Title: Proteins of extracellular vesicles isolated from cow's milk [1-252 of 505]

Extracellular vesicles (EVs) are small membrane-bound particles released by cells that carry proteins and RNAs. Here EVs were isolated from bovine milk and their proteins measured by data-independent acquisition mass spectrometry (SWATH-MS). The search used a combined human and bovine protein database to allow cross-species comparison.

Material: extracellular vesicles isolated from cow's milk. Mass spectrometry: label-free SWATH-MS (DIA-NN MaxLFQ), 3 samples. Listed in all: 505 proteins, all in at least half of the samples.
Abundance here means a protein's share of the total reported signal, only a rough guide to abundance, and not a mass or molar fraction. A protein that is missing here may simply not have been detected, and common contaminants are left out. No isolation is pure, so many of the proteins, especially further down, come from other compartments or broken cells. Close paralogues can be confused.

1. Alpha-S1-casein (CSN1S1); 6.3%, known location: secreted
2. Kappa-casein (CSN3); 6.2%, known location: secreted
3. Platelet glycoprotein 4 (CD36); 5%, known location: cell membrane and membrane raft
4. Lactadherin (MFGE8); 4.8%, known location: membrane and secreted
5. Beta-casein (CSN2); 4.4%, known location: secreted
6. Alpha-S2-casein (CSN1S2); 3.4%, known location: secreted
7. Mucin-15 (MUC15); 3.3%, known location: cell membrane and secreted
8. Xanthine dehydrogenase/oxidase (XDH); 3.1%, known location: cytoplasm and peroxisome
9. Sodium-dependent phosphate transport protein 2B (SLC34A2); 3%, known location: apical cell membrane
10. CD9 antigen (CD9); 2.6%, known location: cell membrane and membrane
11. Butyrophilin subfamily 1 member A1 (BTN1A1); 2.5%, known location: membrane
12. CD81 antigen (CD81); 2.3%, known location: cell membrane and basolateral cell membrane
13. Glutathione hydrolase (GGT1); 2%
14. Broad substrate specificity ATP-binding cassette transporter ABCG2 (ABCG2); 1.6%, known location: cell membrane and apical cell membrane
15. Glycosylation-dependent cell adhesion molecule 1 (GLYCAM1); 1.6%, known location: membrane
16. Beta-lactoglobulin (LGB); 1.5%, known location: secreted
17. Mucin-1 (MUC1); 1.5%, known location: apical cell membrane and cell membrane
18. Fatty acid-binding protein, heart (FABP3); 1.4%, known location: cytoplasm and mitochondrion
19. Ectonucleotide pyrophosphatase/phosphodiesterase family member 3 (ENPP3); 1.2%, known location: cell membrane and apical cell membrane
20. Fatty acid synthase (FASN); 1.1%, known location: cytoplasm and melanosome
21. Glycoprotein 2 (GP2); 0.98%
22. Peptidyl-prolyl cis-trans isomerase A (PPIA); 0.98%, known location: cytoplasm and secreted
23. Perilipin-2 (PLIN2); 0.71%, known location: membrane and lipid droplet
24. Solute carrier family 39 member 8 (SLC39A8); 0.61%
25. Sodium/nucleoside cotransporter (SLC28A3); 0.58%
26. Isocitrate dehydrogenase [NADP] cytoplasmic (IDH1); 0.58%, known location: cytoplasm and cytosol
27. Folate receptor alpha (FOLR1); 0.54%
28. Ezrin (EZR); 0.48%, known location: apical cell membrane and cell projection
29. 5'-nucleotidase (NT5E); 0.39%, known location: cell membrane
30. Membrane cofactor protein (CD46); 0.39%, known location: cytoplasmic vesicle and secretory vesicle
31. Rho GDP-dissociation inhibitor 1 (ARHGDIA); 0.39%, known location: cytoplasm
32. CD82 antigen (CD82); 0.35%
33. Na(+)/H(+) exchange regulatory cofactor NHE-RF1 (NHERF1); 0.26%, known location: cytoplasm and apical cell membrane
34. Annexin A5 (ANXA5); 0.26%
35. G protein-coupled receptor class C group 5 member B (GPRC5B); 0.26%
36. IST1 homolog (IST1); 0.25%, known location: cytoplasmic vesicle and cytoplasm
37. NADH-cytochrome b5 reductase 3 (CYB5R3); 0.25%, known location: endoplasmic reticulum and mitochondrion
38. Rab GDP dissociation inhibitor beta (GDI2); 0.24%, known location: cytoplasm and membrane
39. Calcium and integrin-binding protein 1 (CIB1); 0.23%, known location: membrane and cell membrane
40. ADP-ribosylation factor 2 (ARF2); 0.22%, known location: Golgi
41. Alkaline phosphatase, tissue-nonspecific isozyme (ALPL); 0.22%, known location: cell membrane and extracellular vesicle membrane
42. G-protein coupled receptor family C group 5 member C (GPRC5C); 0.22%, known location: cell membrane
43. Glycerol-3-phosphate dehydrogenase [NAD(+)], cytoplasmic (GPD1); 0.21%, known location: cytoplasm
44. CD59 glycoprotein (CD59); 0.21%
45. Synaptobrevin homolog YKT6 (YKT6); 0.2%, known location: cytoplasm and cytosol
46. Alpha-enolase (ENO1); 0.2%, known location: cytoplasm and cell membrane
47. Ig-like domain-containing protein (A0A3Q1LPI6); 0.19%
48. Multivesicular body subunit 12A (MVB12A); 0.18%, known location: cytoplasm and cytoskeleton
49. Chloride intracellular channel protein 4 (CLIC4); 0.18%, known location: cytoplasm and cytoskeleton
50. Transmembrane channel-like protein (TMC4); 0.17%
51. Guanine nucleotide-binding protein G(I)/G(S)/G(O) subunit gamma-12 (GNG12); 0.16%, known location: cell membrane
52. Fc gamma receptor IIb (FCGR2B); 0.16%
53. Ig mu chain C region (G5E513); 0.15%
54. Basigin (BSG); 0.15%
55. PP1201 protein (TMBIM1); 0.15%
56. Syntaxin-3 (STX3); 0.15%
57. Galactose mutarotase (GALM); 0.15%, known location: cytoplasm
58. Cation-transporting ATPase (ATP13A4); 0.15%
59. Monocyte differentiation antigen CD14 (CD14); 0.14%, known location: cell membrane and secreted
60. Malate dehydrogenase, cytoplasmic (MDH1); 0.14%, known location: cytoplasm and cytosol
61. VPS37B subunit of ESCRT-I (VPS37B); 0.14%
62. TSG101 protein (TSG101); 0.14%
63. Monocarboxylate transporter 1 (SLC16A1); 0.14%, known location: cell membrane and basolateral cell membrane
64. Ig-like domain-containing protein (A0A3Q1M3L6); 0.14%
65. Glyceraldehyde-3-phosphate dehydrogenase (GAPDH); 0.13%, known location: cytoplasm and cytosol
66. Alpha-lactalbumin (LALBA); 0.13%, known location: secreted
67. Pyridoxal kinase (PDXK); 0.13%, known location: cytoplasm and cytosol
68. Toll-like receptor 2 (TLR2); 0.13%, known location: membrane and cytoplasmic vesicle
69. Macrophage migration inhibitory factor (MIF); 0.13%, known location: secreted and cytoplasm
70. Prominin 1 (PROM1); 0.12%
71. Solute carrier family 7 member 4 (SLC7A4); 0.12%
72. Target of myb1 like 1 membrane trafficking protein (TOM1L1); 0.12%
73. Syndecan-2 (SDC2); 0.12%, known location: membrane
74. Putative protein-lysine deacylase ABHD14B (ABHD14B); 0.12%, known location: cytoplasm and nucleus
75. Transmembrane channel-like protein (TMC5); 0.12%
76. L-lactate dehydrogenase B chain (LDHB); 0.12%, known location: cytoplasm and mitochondrion
77. Endoglin (ENG); 0.11%
78. Polymeric immunoglobulin receptor (PIGR); 0.11%, known location: cell membrane and secreted
79. Acyl-CoA-binding protein (DBI); 0.11%, known location: endoplasmic reticulum and Golgi
80. Peroxiredoxin-1 (PRDX1); 0.11%, known location: cytoplasm
81. Parkinson disease protein 7 homolog (PARK7); 0.11%, known location: cell membrane and cytoplasm
82. Toll-interacting protein (TOLLIP); 0.11%, known location: cytoplasm and endosome
83. SLC11A2 protein (SLC11A2); 0.11%
84. Ig mu chain C region (A0A3Q1M032); 0.11%
85. Protein S100-B (S100B); 0.1%, known location: cytoplasm and nucleus
86. Solute carrier family 29 member 1 (SLC29A1); 0.1%
87. Immunoglobulin J chain (JCHAIN); 0.1%
88. ADP-ribosylation factor 4 (ARF4); 0.1%, known location: Golgi and membrane
89. Leukocyte surface antigen CD47 (CD47); 0.099%, known location: cell membrane
90. PCDHGA3; 0.095%
91. Ras-related protein Rab-8A (RAB8A); 0.094%, known location: cell membrane and Golgi
92. Cofilin-1 (CFL1); 0.094%, known location: nucleus and cytoplasm
93. Transmembrane protein 59 (TMEM59); 0.092%, known location: late endosome membrane and lysosome
94. Solute carrier family 15 member 2 (SLC15A2); 0.09%
95. Purine nucleoside phosphorylase (PNP); 0.089%, known location: cytoplasm
96. Synaptic vesicle membrane protein VAT-1 homolog (VAT1); 0.088%
97. Syntaxin-binding protein 1 (STXBP2); 0.088%
98. NADP-dependent oxidoreductase domain-containing protein (LOC132342089); 0.087%
99. Phospholipid scramblase 2 (PLSCR2); 0.087%, known location: membrane
100. Cytoplasmic aconitate hydratase (ACO1); 0.086%, known location: cytoplasm and cytosol
101. Profilin-1 (PFN1); 0.085%, known location: cytoplasm and cytoskeleton
102. Thioredoxin (TXN); 0.084%, known location: nucleus and cytoplasm
103. Inorganic pyrophosphatase (PPA1); 0.081%, known location: cytoplasm
104. Signal regulatory protein alpha (SIRPA); 0.078%
105. Superoxide dismutase [Cu-Zn] (SOD1); 0.078%, known location: cytoplasm and nucleus
106. Myristoylated alanine-rich C-kinase substrate (MARCKS); 0.077%, known location: cell membrane and cytoplasm
107. Protein PALS1 (PALS1); 0.076%
108. Methanethiol oxidase (SELENBP1); 0.075%, known location: nucleus and cytoplasm
109. Ras-related protein Rab-25 (RAB25); 0.075%, known location: cell membrane and cell projection
110. Solute carrier family 23 member 2 (LOC100337457); 0.075%
111. Calbindin (CALB1); 0.074%
112. Transketolase (TKT); 0.073%
113. Lipid transferase CIDEA (CIDEA); 0.073%
114. Tetraspanin (TSPAN9); 0.073%
115. CD109 antigen (CD109); 0.072%
116. Guanine nucleotide-binding protein G(s) subunit alpha isoforms short (GNAS); 0.072%, known location: cell membrane
117. Albumin (ALB); 0.072%, known location: secreted
118. Serum amyloid A protein (SAA3); 0.072%
119. 6-phosphogluconate dehydrogenase, decarboxylating (PGD); 0.07%
120. Perilipin (PLIN3); 0.07%
121. Moesin (MSN); 0.07%, known location: cell membrane and cytoplasm
122. Guanine nucleotide binding protein (G protein), alpha inhibiting activity polypeptide 3 (GNAI3); 0.069%
123. Podocalyxin (PODXL); 0.067%
124. Ethylmalonyl-CoA decarboxylase (ECHDC1); 0.066%, known location: cytoplasm and cytosol
125. Cystatin-B (CSTB); 0.065%, known location: cytoplasm
126. GDP-L-fucose synthase (GFUS); 0.065%
127. Phosphatidylethanolamine-binding protein 1 (PEBP1); 0.064%, known location: cytoplasm
128. Prominin 2 (PROM2); 0.062%
129. GSTM2; 0.062%
130. Ig-like domain-containing protein (LOC524810); 0.062%
131. B-box and SPRY domain containing (BSPRY); 0.06%
132. Protein tweety homolog (TTYH3); 0.059%
133. Rab GDP dissociation inhibitor alpha (GDI1); 0.058%, known location: cytoplasm and Golgi
134. Sodium/glucose cotransporter 1 (SLC5A1); 0.057%
135. Uncharacterized protein (LOC512672); 0.057%
136. Aldo-keto reductase family 1 member A1 (AKR1A1); 0.056%, known location: cytoplasm and cytosol
137. Claudin-3 (CLDN3); 0.056%, known location: cell junction and tight junction
138. Vesicle-associated membrane protein 8 (VAMP8); 0.054%, known location: lysosome and late endosome membrane
139. Pyruvate kinase (PKM); 0.053%
140. Bcl-2-like protein 15 (BCL2L15); 0.052%
141. Ribonuclease inhibitor (RNH1); 0.051%
142. Beta-1,4-galactosyltransferase 1 (B4GALT1); 0.051%, known location: Golgi and cell membrane
143. Lipoprotein lipase (LPL); 0.05%, known location: cell membrane and secreted
144. Prostaglandin reductase 2 (PTGR2); 0.05%, known location: cytoplasm
145. RAS related (RRAS); 0.05%
146. Tryptophan--tRNA ligase, cytoplasmic (WARS1); 0.049%, known location: cytoplasm
147. Ras-related protein Rab-5A (RAB5A); 0.049%, known location: cell membrane and early endosome membrane
148. Protein XRP2 (RP2); 0.048%
149. SLC3A2 protein (SLC3A2); 0.047%
150. Heat shock protein HSP 90-beta (HSP90AB1); 0.047%, known location: cytoplasm and melanosome
151. Protocadherin gamma-C3 (PCDHGC3); 0.047%
152. Phosphoglycerate kinase 1 (PGK1); 0.047%, known location: cytoplasm and cytosol
153. Phosphoglycerate mutase 1 (PGAM1); 0.047%
154. PDZ domain-containing protein GIPC2 (GIPC2); 0.045%, known location: cytoplasm
155. Choline transporter-like protein 2 (SLC44A2); 0.045%, known location: cell membrane and mitochondrion
156. Propionate--CoA ligase (ACSS2); 0.044%
157. Guanine nucleotide-binding protein G(o) subunit alpha (GNAO1); 0.044%, known location: cell membrane and membrane
158. Lactotransferrin (LTF); 0.044%, known location: secreted and cytoplasmic granule
159. Glucose-6-phosphate isomerase (GPI); 0.043%, known location: cytoplasm and secreted
160. Rho-related GTP-binding protein RhoF (RHOF); 0.043%, known location: cell membrane and cytoplasm
161. Cytosolic non-specific dipeptidase (CNDP2); 0.042%, known location: cytoplasm
162. InaD-like protein (PATJ); 0.042%
163. Collectin-12 (COLEC12); 0.042%, known location: membrane
164. Heat shock 70 kDa protein 1B (HSPA1B/HSPA1A); 0.042%, known location: cytoplasm and cytoskeleton
165. UTP--glucose-1-phosphate uridylyltransferase (UGP2); 0.041%, known location: cytoplasm
166. Hepsin (HPN); 0.041%
167. CD44 antigen (CD44); 0.039%, known location: cell membrane and cell projection
168. BRO1 domain-containing protein BROX (BROX); 0.038%
169. Small COPII coat GTPase SAR1A (SAR1A); 0.038%, known location: endoplasmic reticulum and Golgi
170. CD63 antigen (CD63); 0.038%, known location: cell membrane and lysosome
171. Tyrosine-protein kinase (LYN); 0.037%
172. cGMP-dependent protein kinase (PRKG2); 0.037%
173. Fibroblast growth factor-binding protein 1 (FGFBP1); 0.037%, known location: secreted and extracellular space
174. ADP-ribosylation factor-like protein 15 (ARL15); 0.037%
175. ADAM metallopeptidase domain 9 (ADAM9); 0.036%
176. Colony stimulating factor 2 receptor subunit beta (CSF2RB); 0.036%
177. Phosphoserine aminotransferase (PSAT1); 0.036%
178. Sodium- and chloride-dependent creatine transporter 1 (SLC6A8); 0.036%, known location: cell membrane and apical cell membrane
179. Apolipoprotein E (APOE); 0.034%, known location: secreted and extracellular space
180. Cytosol aminopeptidase (LAP3); 0.033%, known location: cytoplasm
181. Synaptosomal-associated protein (SNAP23); 0.033%
182. Ciliary neurotrophic factor receptor subunit alpha (CNTFR); 0.033%
183. Tyrosine-protein kinase (FGR); 0.032%
184. Sidekick cell adhesion molecule 1 (SDK1); 0.032%
185. Dihydrodiol dehydrogenase 3 (P52898); 0.032%, known location: cytoplasm
186. Apolipoprotein A-I (APOA1); 0.032%, known location: secreted
187. Long-chain-fatty-acid--CoA ligase (ACSL1); 0.032%
188. Vacuolar protein-sorting-associated protein 25 (VPS25); 0.031%, known location: cytoplasm and endosome membrane
189. Adhesion G protein-coupled receptor L2 (ADGRL2); 0.031%, known location: postsynaptic cell membrane
190. Charged multivesicular body protein 2A (CHMP2A); 0.031%
191. Vesicle transport protein (SFT2D2); 0.031%
192. Epithelial cell adhesion molecule (EPCAM); 0.031%, known location: lateral cell membrane and cell junction
193. Calpain-7 (CAPN7); 0.031%
194. Chromatin modifying protein 6 (CHMP6); 0.03%
195. Presenilin-1 (PSEN1); 0.03%, known location: endoplasmic reticulum and Golgi
196. Unconventional myosin-Ic (MYO1C); 0.03%, known location: cytoplasm and nucleus
197. Bifunctional purine biosynthesis protein ATIC (ATIC); 0.03%, known location: cytoplasm and cytosol
198. Annexin A7 (ANXA7); 0.029%
199. Charged multivesicular body protein 2b (CHMP2B); 0.029%, known location: cytoplasm and cytosol
200. Sterol-4-alpha-carboxylate 3-dehydrogenase, decarboxylating (NSDHL); 0.028%, known location: endoplasmic reticulum and lipid droplet
201. Neutral amino acid transporter B(0) (SLC1A5); 0.028%, known location: cell membrane and melanosome
202. UMP-CMP kinase (CMPK1); 0.028%, known location: nucleus and cytoplasm
203. Glutathione S-transferase (GSTM3); 0.028%
204. Coactosin-like protein (COTL1); 0.028%, known location: cytoplasm and cytoskeleton
205. Cysteine-rich secretory protein 2 (CRISP3); 0.027%
206. Osteoclast-stimulating factor 1 (OSTF1); 0.027%, known location: cytoplasm
207. BAR/IMD domain-containing adapter protein 2 (BAIAP2); 0.027%, known location: cytoplasm and membrane
208. Annexin A2 (ANXA2); 0.026%, known location: secreted and extracellular space
209. Fructose-1,6-bisphosphatase 1 (FBP1); 0.025%
210. Peroxiredoxin-2 (PRDX2); 0.025%, known location: cytoplasm
211. Alpha-soluble NSF attachment protein (NAPA); 0.025%, known location: cell membrane
212. Protein Niban 2 (NIBAN2); 0.024%
213. Vacuolar protein sorting-associated protein 4B (VPS4B); 0.024%, known location: late endosome membrane
214. Glutathione hydrolase 5 proenzyme (GGT5); 0.024%
215. Leucine-rich repeat-containing protein 57 (LRRC57); 0.024%
216. Attractin (ATRN); 0.024%
217. Exocyst complex component 2 (EXOC2); 0.024%
218. Alcohol dehydrogenase class-3 (ADH5); 0.024%, known location: cytoplasm
219. Adenine phosphoribosyltransferase (APRT); 0.023%, known location: cytoplasm
220. Receptor-type tyrosine-protein phosphatase eta (PTPRJ); 0.023%
221. Threonine--tRNA ligase 1, cytoplasmic (TARS1); 0.023%, known location: cytoplasm
222. Exocyst complex component 3 (EXOC3); 0.023%, known location: cytoplasm and perinuclear region
223. EH domain containing 4 (EHD4); 0.023%
224. TBC1 domain family member 24 (TBC1D24); 0.022%, known location: cell membrane and cytoplasm
225. Charged multivesicular body protein 3 (CHMP3); 0.022%, known location: cytoplasm and cytosol
226. UDP-glucose 4-epimerase (GALE); 0.022%
227. Integral membrane protein 2B (ITM2B); 0.022%, known location: Golgi and cell membrane
228. Protein NDRG1 (NDRG1); 0.022%, known location: cytoplasm and cytosol
229. AP-2 complex subunit beta (AP2B1); 0.022%, known location: cell membrane and membrane
230. Rab11 family-interacting protein 5 (RAB11FIP5); 0.021%
231. Serine--tRNA ligase, cytoplasmic (SARS1); 0.021%, known location: cytoplasm and nucleus
232. CD151 antigen (CD151); 0.021%, known location: cell membrane
233. Vacuolar protein sorting-associated protein VTA1 homolog (VTA1); 0.021%, known location: cytoplasm and endosome membrane
234. Sulfotransferase 1A1 (SULT1A1); 0.021%, known location: cytoplasm
235. Transmembrane ascorbate-dependent reductase CYB561 (CYB561); 0.02%, known location: cytoplasmic vesicle and secretory vesicle
236. Phosphomannomutase 2 (PMM2); 0.02%, known location: cytoplasm
237. Ig-like domain-containing protein (BOLA); 0.02%
238. Nicastrin (NCSTN); 0.019%
239. Mannose-1-phosphate guanylyltransferase catalytic subunit beta (GMPPB); 0.019%, known location: cytoplasm
240. Ig-like domain-containing protein (F1MH40); 0.019%
241. Exocyst complex component 8 (EXOC8); 0.019%, known location: cytoplasm and perinuclear region
242. Peroxiredoxin-5, mitochondrial (PRDX5); 0.019%, known location: mitochondrion and cytoplasm
243. Guanine nucleotide-binding protein subunit alpha-11 (GNA11); 0.019%, known location: cell membrane and cytoplasm
244. NPC intracellular cholesterol transporter 1 (NPC1); 0.019%
245. Flotillin-2 (FLOT2); 0.019%, known location: cell membrane and membrane
246. BAR/IMD domain-containing adapter protein 2-like 1 (BAIAP2L1); 0.018%
247. Flotillin-1 (FLOT1); 0.018%, known location: cell membrane and endosome
248. Triosephosphate isomerase (TPI1); 0.018%, known location: cytoplasm
249. 4-trimethylaminobutyraldehyde dehydrogenase (ALDH9A1); 0.018%, known location: cytoplasm and cytosol
250. Staphylococcal nuclease domain-containing protein 1 (SND1); 0.018%, known location: cytoplasm and nucleus
251. Translationally-controlled tumor protein (TPT1); 0.018%, known location: cytoplasm
252. Alpha-1,6-mannosyl-glycoprotein 2-beta-N-acetylglucosaminyltransferase (MGAT2); 0.018%

Caseins sit at the top together with milk fat globule membrane proteins such as CD36, lactadherin, butyrophilin, xanthine dehydrogenase, mucin-15 and GLYCAM1. The tetraspanins CD9, CD81 and CD82 and the ESCRT-associated MVB12A and IST1 point to vesicles of endosomal and plasma membrane origin. Beta-lactoglobulin, the main bovine whey protein, is also present.